## Glycine max LOC100816481 (Phospholipase A-2-activating protein)

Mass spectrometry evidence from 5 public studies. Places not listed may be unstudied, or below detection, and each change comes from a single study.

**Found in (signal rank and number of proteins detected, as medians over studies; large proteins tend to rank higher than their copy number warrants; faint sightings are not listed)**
  root: rank 1300 of 5500 (1 study)
  alternative protein food: rank 1400 of 4300 (1 study)
  seed: rank 1300 of 3500 (1 study)
  leaf: rank 2300 of 7200 (1 study)
  radicle: rank 1700 of 3100 (1 study)